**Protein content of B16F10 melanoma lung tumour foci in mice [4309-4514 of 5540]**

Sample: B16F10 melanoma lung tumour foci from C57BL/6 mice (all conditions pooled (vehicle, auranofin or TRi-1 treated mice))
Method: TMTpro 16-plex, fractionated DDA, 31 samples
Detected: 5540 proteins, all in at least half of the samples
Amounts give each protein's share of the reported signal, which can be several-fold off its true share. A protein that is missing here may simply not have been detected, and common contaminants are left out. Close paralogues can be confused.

4309. Ndufa11 – NADH dehydrogenase [ubiquinone] 1 alpha subcomplex subunit 11 [9.4 ppm]
4310. Eipr1 – EARP and GARP complex-interacting protein 1 [9.4 ppm]
4311. Peak1 – Inactive tyrosine-protein kinase PEAK1 [9.4 ppm]
4312. Prpf39 – Pre-mRNA-processing factor 39 [9.4 ppm]
4313. Stx5 – Syntaxin-5 [9.4 ppm]
4314. Ago1 – Protein argonaute-1 [9.3 ppm]
4315. Fahd1 – Oxaloacetate tautomerase FAHD1, mitochondrial [9.3 ppm]
4316. Oxsm – 3-oxoacyl-[acyl-carrier-protein] synthase, mitochondrial [9.3 ppm]
4317. Nectin2 – Nectin-2 [9.3 ppm]
4318. Pisd – Phosphatidylserine decarboxylase proenzyme, mitochondrial [9.3 ppm]
4319. Alg11 – GDP-Man:Man(3)GlcNAc(2)-PP-Dol alpha-1,2-mannosyltransferase [9.3 ppm]
4320. Kif7 – Kinesin-like protein KIF7 [9.3 ppm]
4321. Pdk2 – [Pyruvate dehydrogenase (acetyl-transferring)] kinase isozyme 2, mitochondrial [9.2 ppm, detected in 18 of 31]
4322. Pno1 – RNA-binding protein PNO1 [9.2 ppm]
4323. Mlph – Melanophilin [9.2 ppm]
4324. Pcyox1l – Prenylcysteine oxidase 1-like [9.2 ppm]
4325. Gulp1 – PTB domain-containing engulfment adapter protein 1 [9.2 ppm]
4326. Cobl – Protein cordon-bleu [9.2 ppm]
4327. Plekhf2 – Pleckstrin homology domain-containing family F member 2 [9.2 ppm]
4328. Dnajb2 – DnaJ homolog subfamily B member 2 [9.2 ppm]
4329. Ccnd1 – G1/S-specific cyclin-D1 [9.2 ppm]
4330. Rab34 – Ras-related protein Rab-34 [9.2 ppm]
4331. Gabpb2 – GA-binding protein subunit beta-2 [9.1 ppm]
4332. Arhgap30 – Rho GTPase-activating protein 30 [9.1 ppm]
4333. Gfpt2 – Glutamine--fructose-6-phosphate aminotransferase [isomerizing] 2 [9.1 ppm]
4334. Med22 – Mediator of RNA polymerase II transcription subunit 22 [9.1 ppm]
4335. Thoc5 – THO complex subunit 5 homolog [9.1 ppm]
4336. Msr1 – Macrophage scavenger receptor types I and II [9.1 ppm]
4337. Rnf214 – RING finger protein 214 [9.1 ppm]
4338. Sars2 – Serine--tRNA ligase, mitochondrial [9.1 ppm]
4339. Wdr75 – WD repeat-containing protein 75 [9 ppm]
4340. Aox1 – Aldehyde oxidase 1 [9 ppm]
4341. Maea – E3 ubiquitin-protein transferase MAEA [9 ppm]
4342. Sipa1 – Signal-induced proliferation-associated protein 1 [9 ppm]
4343. Cyfip2 – Cytoplasmic FMR1-interacting protein 2 [9 ppm]
4344. Gimap8 – GTPase IMAP family member 8 [9 ppm]
4345. Nup37 – Nucleoporin Nup37 [9 ppm]
4346. Acbd6 – Acyl-CoA-binding domain-containing protein 6 [8.9 ppm]
4347. Cryzl2 – Quinone oxidoreductase-like protein 2 [8.9 ppm]
4348. Pip4p1 – Type 1 phosphatidylinositol 4,5-bisphosphate 4-phosphatase [8.9 ppm]
4349. Eps8l1 – Epidermal growth factor receptor kinase substrate 8-like protein 1 [8.9 ppm]
4350. Pick1 – PRKCA-binding protein [8.9 ppm]
4351. Slc30a7 – Zinc transporter 7 [8.9 ppm]
4352. Adgrl2 – Adhesion G protein-coupled receptor L2 [8.9 ppm]
4353. Nbea – Neurobeachin [8.9 ppm]
4354. Virma – Protein virilizer homolog [8.9 ppm]
4355. Lsm1 – U6 snRNA-associated Sm-like protein LSm1 [8.9 ppm]
4356. Gprin3 – G protein-regulated inducer of neurite outgrowth 3 [8.8 ppm]
4357. Pbxip1 – Pre-B-cell leukemia transcription factor-interacting protein 1 [8.8 ppm]
4358. Pdcl – Phosducin-like protein [8.8 ppm]
4359. Rps6kb1 – Ribosomal protein S6 kinase beta-1 [8.8 ppm]
4360. Rapgef2 – Rap guanine nucleotide exchange factor 2 [8.8 ppm]
4361. Cmc1 – COX assembly mitochondrial protein homolog [8.8 ppm]
4362. Lmbrd1 – Lysosomal cobalamin transport escort protein LMBD1 [8.8 ppm]
4363. Tp53bp2 – Apoptosis-stimulating of p53 protein 2 [8.8 ppm]
4364. Dnttip1 – Deoxynucleotidyltransferase terminal-interacting protein 1 [8.8 ppm]
4365. Ube2s – Ubiquitin-conjugating enzyme E2 S [8.7 ppm]
4366. Ablim3 – Actin-binding LIM protein 3 [8.7 ppm]
4367. Cog3 – Conserved oligomeric Golgi complex subunit 3 [8.7 ppm]
4368. Alkbh3 – Alpha-ketoglutarate-dependent dioxygenase alkB homolog 3 [8.7 ppm]
4369. Soat1 – Sterol O-acyltransferase 1 [8.7 ppm]
4370. Derl1 – Derlin-1 [8.7 ppm]
4371. Nr2c2ap – Nuclear receptor 2C2-associated protein [8.7 ppm]
4372. Mfap5 – Microfibrillar-associated protein 5 [8.7 ppm]
4373. Znrd2 – Protein ZNRD2 [8.6 ppm]
4374. Ppm1b – Protein phosphatase 1B [8.6 ppm]
4375. Riox1 – Ribosomal oxygenase 1 [8.6 ppm]
4376. Rrp1 – Ribosomal RNA processing protein 1 homolog A [8.6 ppm]
4377. Gpsm1 – G-protein-signaling modulator 1 [8.6 ppm]
4378. Npm3 – Nucleoplasmin-3 [8.6 ppm]
4379. Zap70 – Tyrosine-protein kinase ZAP-70 [8.6 ppm]
4380. Arhgap22 – Rho GTPase-activating protein 22 [8.5 ppm]
4381. Wdfy1 – WD repeat and FYVE domain-containing protein 1 [8.5 ppm]
4382. Cmtm4 – CKLF-like MARVEL transmembrane domain-containing protein 4 [8.5 ppm]
4383. Vnn1 – Pantetheinase [8.5 ppm]
4384. Pgghg – Protein-glucosylgalactosylhydroxylysine glucosidase [8.5 ppm]
4385. Inppl1 – Phosphatidylinositol 3,4,5-trisphosphate 5-phosphatase 2 [8.5 ppm]
4386. Cox20 – Cytochrome c oxidase assembly protein COX20, mitochondrial [8.5 ppm]
4387. Alkbh7 – Alpha-ketoglutarate-dependent dioxygenase alkB homolog 7, mitochondrial [8.4 ppm]
4388. Vma21 – Vacuolar ATPase assembly integral membrane protein Vma21 [8.4 ppm, detected in 16 of 31]
4389. Nup85 – Nuclear pore complex protein Nup85 [8.4 ppm]
4390. Paf1 – RNA polymerase II-associated factor 1 homolog [8.4 ppm]
4391. Ttc7b – Tetratricopeptide repeat protein 7B [8.4 ppm]
4392. Ccdc12 – Coiled-coil domain-containing protein 12 [8.4 ppm]
4393. Pacs2 – Phosphofurin acidic cluster sorting protein 2 [8.4 ppm]
4394. Exosc5 – Exosome complex component RRP46 [8.4 ppm]
4395. Ankib1 – Ankyrin repeat and IBR domain-containing protein 1 [8.4 ppm]
4396. Exosc7 – Exosome complex exonuclease RRP42 [8.4 ppm]
4397. Paxbp1 – PAX3- and PAX7-binding protein 1 [8.4 ppm]
4398. Atp9b – Probable phospholipid-transporting ATPase IIB [8.4 ppm]
4399. Mrpl10 – Large ribosomal subunit protein uL10m [8.4 ppm]
4400. Mbd3 – Methyl-CpG-binding domain protein 3 [8.4 ppm]
4401. Parp4 – Protein mono-ADP-ribosyltransferase PARP4 [8.3 ppm]
4402. Ube2r2 – Ubiquitin-conjugating enzyme E2 R2 [8.3 ppm]
4403. Vps13a – Intermembrane lipid transfer protein VPS13A [8.3 ppm]
4404. Afap1 – Actin filament-associated protein 1 [8.3 ppm, detected in 16 of 31]
4405. Klhdc4 – Kelch domain-containing protein 4 [8.3 ppm]
4406. Fbxl8 – F-box/LRR-repeat protein 8 [8.3 ppm]
4407. Retreg2 – Reticulophagy regulator 2 [8.3 ppm]
4408. Tbc1d2 – TBC1 domain family member 2A [8.3 ppm]
4409. Agpat5 – 1-acyl-sn-glycerol-3-phosphate acyltransferase epsilon [8.3 ppm]
4410. Pik3ap1 – Phosphoinositide 3-kinase adapter protein 1 [8.3 ppm]
4411. Pcid2 – PCI domain-containing protein 2 [8.3 ppm]
4412. Irf2bp1 – Interferon regulatory factor 2-binding protein 1 [8.3 ppm]
4413. Gabpa – GA-binding protein alpha chain [8.2 ppm]
4414. Trim33 – E3 ubiquitin-protein ligase TRIM33 [8.2 ppm]
4415. Atf2 – Cyclic AMP-dependent transcription factor ATF-2 [8.2 ppm, detected in 16 of 31]
4416. Chmp3 – Charged multivesicular body protein 3 [8.2 ppm]
4417. Ptdss1 – Phosphatidylserine synthase 1 [8.2 ppm]
4418. Ccdc88b – Coiled-coil domain-containing protein 88B [8.2 ppm]
4419. Uck2 – Uridine-cytidine kinase 2 [8.2 ppm]
4420. Mrpl2 – Large ribosomal subunit protein uL2m [8.2 ppm]
4421. Ddx54 – ATP-dependent RNA helicase DDX54 [8.1 ppm]
4422. Eif4e3 – Eukaryotic translation initiation factor 4E type 3 [8.1 ppm]
4423. Sdsl – Serine dehydratase-like [8.1 ppm]
4424. Fbxl15 – F-box/LRR-repeat protein 15 [8.1 ppm]
4425. Polr2l – DNA-directed RNA polymerases I, II, and III subunit RPABC5 [8.1 ppm]
4426. Gsk3a – Glycogen synthase kinase-3 alpha [8.1 ppm]
4427. Brap – BRCA1-associated protein [8.1 ppm]
4428. Avl9 – Late secretory pathway protein AVL9 homolog [8 ppm]
4429. Utp20 – Small subunit processome component 20 homolog [8 ppm]
4430. Klhl9/Klhl13 – Kelch-like protein 9 [8 ppm]
4431. Ddx41 – Probable ATP-dependent RNA helicase DDX41 [8 ppm]
4432. Pola2 – DNA polymerase alpha subunit B [8 ppm]
4433. Nop53 – Ribosome biogenesis protein NOP53 [8 ppm]
4434. Fbxo4 – F-box only protein 4 [8 ppm]
4435. Dcp1a – mRNA-decapping enzyme 1A [8 ppm]
4436. Thumpd3 – tRNA (guanine(6)-N(2))-methyltransferase THUMP3 [8 ppm]
4437. Cfi – Complement factor I [8 ppm]
4438. Abhd17b – Alpha/beta hydrolase domain-containing protein 17B [8 ppm]
4439. Unc93b1 – Protein unc-93 homolog B1 [8 ppm, detected in 30 of 31]
4440. Vsnl1 – Visinin-like protein 1 [8 ppm, detected in 16 of 31]
4441. Gpr107 – Protein GPR107 [7.9 ppm, detected in 16 of 31]
4442. Serpina1e – Alpha-1-antitrypsin 1-5 [7.9 ppm]
4443. Rbm7 – RNA-binding protein 7 [7.9 ppm]
4444. Nrbp2 – Nuclear receptor-binding protein 2 [7.9 ppm]
4445. Srsf9 – Serine/arginine-rich splicing factor 9 [7.9 ppm]
4446. Acad11 – Acyl-CoA dehydrogenase family member 11 [7.9 ppm]
4447. Ank1 – Ankyrin-1 [7.9 ppm, detected in 16 of 31]
4448. Akt2 – RAC-beta serine/threonine-protein kinase [7.9 ppm]
4449. Mxra7 – Matrix-remodeling-associated protein 7 [7.8 ppm]
4450. Tmem65 – Transmembrane protein 65 [7.8 ppm]
4451. Gpat4/Gpat3 – Glycerol-3-phosphate acyltransferase 4 [7.8 ppm]
4452. Sphk2 – Sphingosine kinase 2 [7.8 ppm]
4453. Timm23 – Mitochondrial import inner membrane translocase subunit Tim23 [7.8 ppm]
4454. Ptpn7 – Tyrosine-protein phosphatase non-receptor type 7 [7.8 ppm]
4455. Rptor – Regulatory-associated protein of mTOR [7.8 ppm]
4456. Sema4a – Semaphorin-4A [7.8 ppm]
4457. Slc4a2 – Anion exchange protein 2 [7.8 ppm]
4458. Cd109 – CD109 antigen [7.8 ppm, detected in 17 of 31]
4459. H2-Q10 – H-2 class I histocompatibility antigen, Q10 alpha chain [7.8 ppm, detected in 16 of 31]
4460. Gcc1 – GRIP and coiled-coil domain-containing protein 1 [7.7 ppm, detected in 16 of 31]
4461. Ahctf1 – Protein ELYS [7.7 ppm]
4462. Arl2bp – ADP-ribosylation factor-like protein 2-binding protein [7.7 ppm]
4463. Nkiras2 – NF-kappa-B inhibitor-interacting Ras-like protein 2 [7.7 ppm]
4464. Ube2f – NEDD8-conjugating enzyme UBE2F [7.7 ppm]
4465. Tmem263 – Transmembrane protein 263 [7.7 ppm]
4466. Arb2a – Cotranscriptional regulator ARB2A [7.7 ppm]
4467. Bid – BH3-interacting domain death agonist [7.7 ppm]
4468. Igfbp6 – Insulin-like growth factor-binding protein 6 [7.6 ppm]
4469. Mgrn1 – E3 ubiquitin-protein ligase MGRN1 [7.6 ppm]
4470. Derl2 – Derlin-2 [7.6 ppm]
4471. Slx9 – Ribosome biogenesis protein SLX9 homolog [7.6 ppm]
4472. Ndufaf2 – NADH dehydrogenase [ubiquinone] 1 alpha subcomplex assembly factor 2 [7.6 ppm]
4473. Nop9 – Nucleolar protein 9 [7.6 ppm]
4474. Iqgap2 – Ras GTPase-activating-like protein IQGAP2 [7.6 ppm]
4475. Tspan31/Tspan13 – Tetraspanin-31 [7.6 ppm]
4476. Trip6 – Thyroid receptor-interacting protein 6 [7.6 ppm]
4477. Cfap20 – Cilia- and flagella-associated protein 20 [7.6 ppm]
4478. Ddx52 – Probable ATP-dependent RNA helicase DDX52 [7.6 ppm]
4479. Gle1 – mRNA export factor GLE1 [7.5 ppm]
4480. Pfn2 – Profilin-2 [7.5 ppm]
4481. Uqcc2 – Ubiquinol-cytochrome c reductase complex assembly factor 2 [7.5 ppm, detected in 16 of 31]
4482. Rint1 – RAD50-interacting protein 1 [7.5 ppm]
4483. Nvl – Nuclear valosin-containing protein-like [7.5 ppm]
4484. Hmgb3 – High mobility group protein B3 [7.5 ppm]
4485. Pcif1 – mRNA (2'-O-methyladenosine-N(6)-)-methyltransferase [7.5 ppm]
4486. Iscu – Iron-sulfur cluster assembly enzyme ISCU [7.5 ppm]
4487. Adissp – Adipose-secreted signaling protein [7.5 ppm]
4488. Lztfl1 – Leucine zipper transcription factor-like protein 1 [7.4 ppm]
4489. Hspbap1 – HSPB1-associated protein 1 [7.4 ppm]
4490. Bcl2l1 – Bcl-2-like protein 1 [7.4 ppm]
4491. Etv6 – Transcription factor ETV6 [7.4 ppm]
4492. Baz1a – Bromodomain adjacent to zinc finger domain protein 1A [7.4 ppm]
4493. Mycbp2 – E3 ubiquitin-protein ligase MYCBP2 [7.4 ppm]
4494. Sipa1l1 – Signal-induced proliferation-associated 1-like protein 1 [7.4 ppm]
4495. Kif21b – Kinesin-like protein KIF21B [7.4 ppm]
4496. Tdrd3 – Tudor domain-containing protein 3 [7.4 ppm]
4497. Bcar1 – Breast cancer anti-estrogen resistance protein 1 [7.4 ppm]
4498. Ankrd28 – Serine/threonine-protein phosphatase 6 regulatory ankyrin repeat subunit A [7.3 ppm]
4499. Degs1 – Sphingolipid delta(4)-desaturase DES1 [7.3 ppm]
4500. Znf800 – Zinc finger protein 800 [7.3 ppm]
4501. Pdzd11 – PDZ domain-containing protein 11 [7.3 ppm]
4502. Bmp2k – BMP-2-inducible protein kinase [7.3 ppm]
4503. Emb – Embigin [7.3 ppm, detected in 16 of 31]
4504. Rnase4 – Ribonuclease 4 [7.3 ppm]
4505. Micall1 – MICAL-like protein 1 [7.3 ppm]
4506. Rapgef3 – Rap guanine nucleotide exchange factor 3 [7.3 ppm]
4507. Agpat1 – 1-acyl-sn-glycerol-3-phosphate acyltransferase alpha [7.3 ppm]
4508. Fbxo3 – F-box only protein 3 [7.3 ppm]
4509. Ubac1 – Ubiquitin-associated domain-containing protein 1 [7.3 ppm]
4510. Rabgef1 – Rab5 GDP/GTP exchange factor [7.3 ppm]
4511. Cfap36 – Cilia- and flagella-associated protein 36 [7.3 ppm]
4512. Ddx10 – Probable ATP-dependent RNA helicase DDX10 [7.2 ppm]
4513. Cpn2 – Carboxypeptidase N subunit 2 [7.2 ppm]
4514. Znf598 – E3 ubiquitin-protein ligase ZNF598 [7.2 ppm]